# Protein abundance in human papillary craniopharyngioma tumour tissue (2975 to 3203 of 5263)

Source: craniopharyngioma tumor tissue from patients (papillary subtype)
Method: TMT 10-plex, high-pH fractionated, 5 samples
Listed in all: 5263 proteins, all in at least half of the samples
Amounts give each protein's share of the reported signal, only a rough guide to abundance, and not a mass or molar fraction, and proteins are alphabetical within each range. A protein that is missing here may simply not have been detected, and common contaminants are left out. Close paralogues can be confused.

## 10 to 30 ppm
gene name	description
A0A140VJD7	Acylphosphatase
A0A1U9X819	Small ribosomal subunit protein mS40
A8K2H6	Lipase
A8K8G3	cDNA FLJ77237, highly similar to Homo sapiens sparc/osteonectin, cwcv and kazal-like domains proteoglycan (testican) 2 (SPOCK2), mRNA
ABCC3	ATP-binding cassette sub-family C member 3
ABHD12	Lysophosphatidylserine lipase ABHD12
ACTA1	Actin, alpha skeletal muscle
ADGRE5	Adhesion G protein-coupled receptor E5
AHCTF1	Protein ELYS
AMPD3	AMP deaminase 3
ANP32E	Acidic leucine-rich nuclear phosphoprotein 32 family member E
AP3M1	AP-3 complex subunit mu-1
ARFGAP3	ADP-ribosylation factor GTPase-activating protein 3
ARHGEF1	Rho guanine nucleotide exchange factor 1
ARMC8	Armadillo repeat-containing protein 8
ARRB2	Beta-arrestin-2
ASL	Argininosuccinate lyase
ATP11A	Phospholipid-transporting ATPase
ATP11B	Phospholipid-transporting ATPase IF
ATP5S	ATP synthase coupling factor B-like 1
ATP6V1D	ATPase, H+ transporting, lysosomal 34kDa, V1 subunit D, isoform CRA_a
ATP6V1F	V-type proton ATPase subunit F
ATXN2L	Ataxin-2-like protein
B2R791	cDNA, FLJ93335, highly similar to Homo sapiens PRP3 pre-mRNA processing factor 3 homolog (yeast) (PRPF3), mRNA
B2RCL4	cDNA, FLJ96143, highly similar to Homo sapiens paralemmin (PALM), mRNA
B3KM68	cDNA FLJ10398 fis, clone NT2RM4000349, highly similar to Homo sapiens basic leucine zipper and W2 domains 2 (BZW2), mRNA
B3KM88	cDNA FLJ10527 fis, clone NT2RP2000932, highly similar to Ankyrin repeat and MYND domain-containing protein 2
B3KP18	cDNA FLJ30946 fis, clone FEBRA2007622, highly similar to RAD50-interacting protein 1
B4DHQ3	Phosphoserine aminotransferase
B4DKM0	cDNA FLJ51883, highly similar to Mitochondrial 39S ribosomal protein L3
B4DM05	cDNA FLJ51241, highly similar to Nidogen-1
B4DMM7	cDNA FLJ59722, highly similar to Retinoblastoma-binding protein 5
B4DWA5	cDNA FLJ52464, highly similar to GTPase, IMAP family member 4
B7Z5J8	cDNA FLJ56136, highly similar to Solute carrier family 2, facilitated glucosetransporter member 14
B7Z8W8	Reticulon
BET1	BET1 homolog
C18orf55	Chromosome 18 open reading frame 55, isoform CRA_b
CADM2	Cell adhesion molecule 2
CAMK2B	Calcium/calmodulin-dependent protein kinase (CaM kinase) II beta
CARS2	Probable cysteine--tRNA ligase, mitochondrial
CD2AP	CD2-associated protein
CDC40	Pre-mRNA-processing factor 17
CDK4	Cyclin-dependent kinase 4
CELSR2	Cadherin EGF LAG seven-pass G-type receptor 2
CHAMP1	Chromosome alignment-maintaining phosphoprotein 1
COL16A1	Collagen alpha-1(XVI) chain
COL4A5	Collagen, type IV, alpha 5
COMMD4	COMM domain-containing protein 4
COX4NB	COX4 neighbor, isoform CRA_a
CPNE6	Copine-6
CRYL1	Lambda-crystallin homolog
CRYZL1	Quinone oxidoreductase-like protein 1
CSTF3	Cleavage stimulation factor subunit 3
CUL2	Cullin-2
CXCL14	C-X-C motif chemokine 14
CZIB	CXXC motif containing zinc binding protein
D7PBN3	ESRP1/RAF1 fusion protein
DAB2	Disabled homolog 2, mitogen-responsive phosphoprotein (Drosophila), isoform CRA_a
DKFZp686O0870	Uncharacterized protein DKFZp686O0870
DNAJB6	DnaJ homolog subfamily B member 6
DNAJC8	DnaJ homolog subfamily C member 8
DNPH1	2'-deoxynucleoside 5'-phosphate N-hydrolase 1
DPYSL5	Dihydropyrimidinase-related protein 5
DRG1	Developmentally-regulated GTP-binding protein 1
DYNLL2	Dynein light chain 2, cytoplasmic
EGFL7	EGF-like-domain, multiple 7, isoform CRA_b
EIPR1	Protein TSSC1
ELP3	Elongator complex protein 3
EMC10	ER membrane protein complex subunit 10
EMC4	ER membrane protein complex subunit 4
EML3	Echinoderm microtubule associated protein like 3, isoform CRA_e
EPX	Eosinophil peroxidase
ERBB2	Receptor protein-tyrosine kinase
EXOSC5	Exosome complex component RRP46
F3	Tissue factor
FAM20B	Glycosaminoglycan xylosylkinase
FCGR3A	Low affinity immunoglobulin gamma Fc region receptor III-A
FGF2	Fibroblast growth factor
FMR1	Fragile X messenger ribonucleoprotein 1
FOSL2	Fos-related antigen 2
FREQ	Frequenin homolog (Drosophila), isoform CRA_a
GBP2	Guanylate-binding protein 2
GCC2	GRIP and coiled-coil domain-containing protein 2
GDPD1	Lysophospholipase D GDPD1
GNL3	Guanine nucleotide-binding protein-like 3
GOSR1	Golgi SNAP receptor complex member 1
GPX8	Probable glutathione peroxidase 8
GRSF1	G-rich sequence factor 1
GSDMD	Gasdermin domain containing 1, isoform CRA_d
GTF2F2	General transcription factor IIF subunit 2
GYS1	Glycogen [starch] synthase, muscle
hCG_1984214	HCG1984214, isoform CRA_a
HDHD2	Haloacid dehalogenase-like hydrolase domain-containing protein 2
HEL-S-8a	Epididymis secretory sperm binding protein Li 8a
HLA-DQA1	HLA class II histocompatibility antigen, DQ alpha 1 chain
HNMT	Histamine N-methyltransferase
HSD17B8	(3R)-3-hydroxyacyl-CoA dehydrogenase
HSPA4L	Heat shock 70 kDa protein 4L
ICAM3	Intercellular adhesion molecule 3
IMPA1	Inositol monophosphatase 1
IPO9	Importin-9
IQSEC1	IQ motif and SEC7 domain-containing protein 1
ISYNA1	Inositol-3-phosphate synthase 1
ITGAL	Integrin alpha-L
JAK1	Tyrosine-protein kinase JAK1
JAM2	Junctional adhesion molecule B
KIF1A	Kinesin-like protein KIF1A
KPNA3	Importin subunit alpha
LAMTOR5	Ragulator complex protein LAMTOR5
LAS1L	Ribosomal biogenesis protein LAS1L
LCLAT1	Lysocardiolipin acyltransferase 1
LRRC25	Leucine-rich repeat-containing protein 25
LRRC57	Leucine-rich repeat-containing protein 57
LSM14A	Protein LSM14 homolog A
MAP2K2	Dual specificity mitogen-activated protein kinase kinase 2
MAVS	Mitochondrial antiviral-signaling protein
METTL7B	Methyltransferase-like protein 7B
METTL9	Protein-L-histidine N-pros-methyltransferase
MICAL1	[F-actin]-monooxygenase MICAL1
MMS19	MMS19 nucleotide excision repair protein homolog
MPP1	55 kDa erythrocyte membrane protein
MPP2	MAGUK p55 subfamily member 2
MRM3	rRNA methyltransferase 3, mitochondrial
MRPL10	Large ribosomal subunit protein uL10m
MRPS11	Small ribosomal subunit protein uS11m
MZB1	Marginal zone B- and B1-cell-specific protein
MZT2B	Mitotic-spindle organizing protein 2B
NECTIN4	Nectin-4
NEGR1	Neuronal growth regulator 1
NELFB	Negative elongation factor B
NFU1	NFU1 iron-sulfur cluster scaffold homolog, mitochondrial
NMRAL1	NmrA-like family domain-containing protein 1
NOL6	Nucleolar protein 6
NOLC1	Nucleolar and coiled-body phosphoprotein 1
NOP2	28S rRNA (cytosine(4447)-C(5))-methyltransferase
NPTX2	Neuronal pentraxin-2
NTM	cDNA FLJ57265, highly similar to Neurotrimin
OGFOD3	2-oxoglutarate and iron-dependent oxygenase domain-containing protein 3
OSBPL3	Oxysterol-binding protein-related protein 3
OXSM	3-oxoacyl-[acyl-carrier-protein] synthase, mitochondrial
P0DOX2	Immunoglobulin alpha-2 heavy chain
PACS1	Phosphofurin acidic cluster sorting protein 1, isoform CRA_a
PARD3	Partitioning defective 3 homolog
PAXX	Protein PAXX
PBRM1	Protein polybromo-1
PCSK1	Proprotein convertase subtilisin/kexin type 1
PCYOX1L	Prenylcysteine oxidase 1-like
PET100	Protein PET100 homolog, mitochondrial
PGM3	Phosphoacetylglucosamine mutase
PI16	Peptidase inhibitor 16
PIP4K2C	Phosphatidylinositol 5-phosphate 4-kinase type-2 gamma
PITPNA	PITPNA protein
PKN2	Serine/threonine-protein kinase N2
PLCB3	1-phosphatidylinositol 4,5-bisphosphate phosphodiesterase beta-3
PLEKHA2	Pleckstrin homology domain-containing family A member 2
POLR2G	DNA-directed RNA polymerase II subunit RPB7
POMGNT1	Protein O-linked-mannose beta-1,2-N-acetylglucosaminyltransferase 1
PPBP	Platelet basic protein
PRPF38A	Pre-mRNA-splicing factor 38A
PRPF4B	PRP4 pre-mRNA processing factor 4 homolog B (Yeast), isoform CRA_a
PRPS1	Ribose-phosphate pyrophosphokinase 1
PRPSAP1	Phosphoribosyl pyrophosphate synthase-associated protein 1
PSMB10	Proteasome subunit beta type-10
PTMA	Prothymosin alpha
Q0ZCH6	Immunglobulin heavy chain variable region
Q59ED5	Tetraspanin
Q8NFH9	MLL/SEPTIN6 fusion protein
Q9UL92	Myosin-reactive immunoglobulin heavy chain variable region
RAB22A	Ras-related protein Rab-22A
RAB39B	Ras-related protein Rab-39B
RAB4A	RAB4A, member RAS oncogene family, isoform CRA_b
RBM12B	RNA-binding protein 12B
RBM15	RNA-binding protein 15
RBM47	RNA-binding protein 47
RPL38	Ribosomal protein L38, isoform CRA_a
RTCA	RNA 3'-terminal phosphate cyclase
RTKN	Rhotekin
S100P	Protein S100-P
SART1	U4/U6.U5 tri-snRNP-associated protein 1
SCFD2	Sec1 family domain-containing protein 2
SEPTIN14	Septin-14
SERPINA5	Serpin peptidase inhibitor, clade A (Alpha-1 antiproteinase, antitrypsin), member 5, isoform CRA_a
SF3B4	Splicing factor 3B subunit 4
SH3GL2	Endophilin-A1
SHMT1	Serine hydroxymethyltransferase, cytosolic
SHTN1	Shootin-1
SIGLEC1	SIGLEC1 protein
SIGMAR1	Sigma non-opioid intracellular receptor 1
SLC7A5	Large neutral amino acids transporter small subunit 1
SMARCD2	SWI/SNF-related matrix-associated actin-dependent regulator of chromatin subfamily D member 2
SNAPIN	SNARE-associated protein Snapin
SPTLC2	Serine palmitoyltransferase, long chain base subunit 2, isoform CRA_a
STX3	Syntaxin-3
SUPT5H	Transcription elongation factor SPT5
SUPT6H	Transcription elongation factor SPT6
SYN1	Synapsin-1
TBC1D10B	TBC1 domain family member 10B
TCF25	Ribosome quality control complex subunit TCF25
TENM4	Teneurin-4
THNSL1	Threonine synthase-like 1
TIMM23	Mitochondrial import inner membrane translocase subunit Tim23
TMBIM6	Bax inhibitor 1
TMEM106B	TMEM106B protein
TMEM163	Transmembrane protein 163
TMEM208	Transmembrane protein 208
TMEM222	Transmembrane protein 222
TOR1AIP2	Torsin A interacting protein 2, isoform CRA_b
TP63	Tumor protein p63 isoform 1
TPD52L1	Tumor protein D53
TRIM22	E3 ubiquitin-protein ligase TRIM22
TRIM32	E3 ubiquitin-protein ligase TRIM32
TRIM4	E3 ubiquitin-protein ligase TRIM4
TRIP11	Thyroid receptor-interacting protein 11
TRIP12	E3 ubiquitin-protein ligase TRIP12
TRMT112	Multifunctional methyltransferase subunit TRM112-like protein
TVP23C	Golgi apparatus membrane protein TVP23 homolog C
UBE2D3	Ubiquitin-conjugating enzyme E2 D3
UNC13D	Protein unc-13 homolog D
VH3	VH3 protein
VIPAS39	Spermatogenesis-defective protein 39 homolog
VPS13A	Intermembrane lipid transfer protein VPS13A
VPS52	Vacuolar protein sorting 52 (Yeast)
WASF2	Actin-binding protein WASF2
WASH2P	WAS protein family homolog 2
WDR12	Ribosome biogenesis protein WDR12
WDR6	WD repeat-containing protein 6
WDR91	WD repeat-containing protein 91
YKT6	YKT6 v-SNARE protein
YTHDC1	YTH domain-containing protein 1